== Hdlbp – Vigilin in Rattus norvegicus [Q9Z1A6] ==

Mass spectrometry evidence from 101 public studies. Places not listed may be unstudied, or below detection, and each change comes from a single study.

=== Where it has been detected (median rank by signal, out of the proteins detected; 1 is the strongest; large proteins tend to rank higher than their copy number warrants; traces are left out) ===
* cardiomyocyte-neuron co-culture; rank 82 of 2500 (1 study)
* neurointermediate lobe of pituitary; rank 200 of 7400 (2 studies, 160 to 230)
* heart primordium; rank 220 of 7200 (1 study)
* primitive heart tube; rank 220 of 7100 (1 study)
* cardiac fibroblasts; rank 140 of 2800 (1 study)
* RCS cells; rank 160 of 3400 (1 study)
* INS-1 cells; rank 240 of 5000 (1 study)
* submandibular gland; rank 250 of 4700 (1 study)
* INS-1E cells; rank 340 of 6300 (2 studies, 160 to 530)
* Sertoli cells; rank 290 of 4400 (1 study)
* bone marrow mesenchymal stromal cells; rank 380 of 7300 (1 study)
* lateral septum; rank 280 of 3800 (1 study)
* cultured neuronal cells; rank 400 of 6300 (1 study)
* INS-1 832/13 cells; rank 290 of 3200 (1 study)
* cardiomyocytes; rank 310 of 3500 (4 studies, 120 to 920)
* astrocytes; rank 250 of 2200 (2 studies, 150 to 350)
* R28 cells; rank 350 of 4200 (1 study)
* oligodendrocyte precursor cells; rank 330 of 3400 (1 study)
* ovary; rank 300 of 2400 (1 study)
* liver; rank 360 of 3300 (13 studies, middle half 230 to 450)
* C6 cells; rank 250 of 1300 (1 study)
* right atrium; rank 530 of 5700 (1 study)
* left atrium; rank 530 of 5600 (1 study)
* skin; rank 240 of 780 (1 study)
* NR8383 cells; rank 550 of 3700 (2 studies, 440 to 650)
* liver microtissues; rank 280 of 880 (1 study)
* periodontal ligament; rank 240 of 600 (1 study)
* biotube graft; rank 400 of 1600 (1 study)
* left ventricle; rank 780 of 5400 (1 study)
* NR8383 macrophages; rank 390 of 1300 (1 study)
* right ventricle; rank 790 of 5300 (1 study)
* nucleus accumbens; rank 860 of 5900 (2 studies, 470 to 1300)
* PC12 cells; rank 680 of 3600 (3 studies, 140 to 690)
* cortical neurons; rank 790 of 4700 (1 study)
* lung; rank 840 of 5100 (3 studies, 720 to 1000)
* heart ventricle; rank 550 of 2100 (1 study)
* spermatocytes; rank 800 of 4300 (1 study)
* medial prefrontal cortex; rank 860 of 4500 (1 study)
* heart left ventricle; rank 780 of 3300 (4 studies, 490 to 1500)
* spermatids; rank 910 of 4200 (1 study)
* kidney tubules; rank 1100 of 5900 (1 study)
* atrial cardiomyocytes; rank 1000 of 4400 (1 study)
* primary hepatocytes; rank 700 of 2200 (1 study)
* colon; rank 650 of 1800 (1 study)
* frontal cortex; rank 1200 of 5800 (2 studies, 460 to 1900)
* visual cortex; rank 740 of 1900 (1 study)
* spinal cord; rank 1300 of 5500 (4 studies, 890 to 1700)
* glomerulus; rank 1400 of 6200 (1 study)
* trigeminal ganglion; rank 1200 of 4800 (1 study)
* cerebellum molecular layer; rank 1300 of 5100 (1 study)
* skeletal muscle; rank 930 of 2600 (2 studies, 850 to 1000)
* spleen; rank 940 of 2600 (1 study)
* cerebellar white matter; rank 1300 of 4900 (1 study)
* medial amygdala; rank 1300 of 4500 (1 study)
* cochlea; rank 850 of 2000 (1 study)
* kidney; rank 1200 of 4000 (6 studies, 840 to 1400)
* heart; rank 1100 of 3200 (10 studies, middle half 1000 to 1600)
* hippocampus; rank 1400 of 4600 (8 studies, middle half 720 to 1800)
* testis; rank 1300 of 3000 (4 studies, 1200 to 1400)
* thymus; rank 1500 of 3800 (1 study)
* neocortex; rank 1400 of 3300 (1 study)
* brain; rank 1500 of 3100 (6 studies, 970 to 1700)
* spinal dorsal horn; rank 1100 of 1700 (1 study)

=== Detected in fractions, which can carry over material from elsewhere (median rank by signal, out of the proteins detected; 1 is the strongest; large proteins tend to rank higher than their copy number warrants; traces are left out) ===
* INS-1E cells, membranes; rank 220 of 9300 (1 study)
* cardiomyocytes, membranes and myofilaments; rank 200 of 1500 (1 study)
* L6 myoblasts, membranes; rank 440 of 6200 (1 study)
* right ventricle, mitochondria; rank 290 of 2500 (1 study)
* frontal cortex, synaptosomes; rank 550 of 6700 (1 study)
* INS-1E cells, nucleus; rank 710 of 9300 (1 study)
* PC12 cells, culture medium; rank 340 of 1900 (1 study)
* prefrontal cortex, synaptosomes; rank 500 of 1800 (1 study)
* hippocampus, synaptoneurosomes; rank 890 of 3800 (1 study)
* INS-1E cells, cytoplasm; rank 1600 of 6800 (1 study)

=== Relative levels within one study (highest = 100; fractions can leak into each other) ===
* liver 100, kidney 23, lung 21, spleen 16, down to brain 11
* liver 100, kidney 34, brain 25, testis 24
* microvascular fragment spheroids 100, angiotumoroids 75, tumor cell spheroids 41
* fractions of INS-1E cells: membranes 100, nucleus 47, whole 40, cytoplasm 11

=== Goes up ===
* angiotumoroid (tumor cells plus microvascular fragments) vs tumor cell spheroid [angiotumoroids of primary rat breast tumor cells co-cultured with adipose-derived microvascular fragments in low-attachment culture vs spheroids of primary rat breast tumor cells grown in low-attachment culture]: 1.7× (n=4)
* Tbx18 transduction vs GFP transduction [neonatal rat ventricular myocytes in culture]: 1.3× (n=5)

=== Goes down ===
* ATG5 knockout vs wild type [rat PC12 cells (total cell lysate)]: 1.7× (n=3)

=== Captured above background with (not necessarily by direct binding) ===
* Tent5a wild-type pull-down vs uninduced control pull-down [anti-HA pull-downs from rat INS-1E cells]: quantified only in Tent5a WT (n=4)

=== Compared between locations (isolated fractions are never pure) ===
* brain vs liver [Rattus norvegicus]: 3.7× lower (n=3)
* C6 glioma cells vs astrocytes [Rattus norvegicus]: 2× lower (n=11)
* defect callus with scaffold vs contralateral bone, non-diabetic rats, 21 days [femoral bone tissue of rats]: 1.4× higher (n=4)
* defect callus with scaffold vs contralateral bone, diabetic rats, 21 days [femoral bone tissue of rats]: 1.4× higher (n=4)
* cytoplasm vs total lysate [Rattus norvegicus INS-1E cells]: 4.4× lower (n=3)
* membrane fraction vs total lysate [Rattus norvegicus INS-1E cells]: 2.1× higher (n=3)
* kidney vs liver [Rattus norvegicus]: 2.9× lower (n=3)
* tubules vs glomeruli, after ex vivo perifusion [Rattus norvegicus]: 1.7× higher (n=3)
* liver vs brain [Rattus norvegicus]: 8.6× higher (n=8, technical repeats)
* skeletal muscle vs liver, both fresh frozen [Rattus norvegicus]: 10× lower (n=4)
* testis vs liver, both fresh frozen [Rattus norvegicus]: 7.3× lower (n=4)
* testis vs kidney [Rattus norvegicus]: 1.9× lower (n=4)
* testis vs liver [Rattus norvegicus]: 3.1× lower (n=3)

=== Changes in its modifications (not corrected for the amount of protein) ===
* S31 phosphorylation (Q9Z1A6): hyperosmotic stress vs untreated [differentiated rat L6 myotubes]: 1.6× higher (n=3)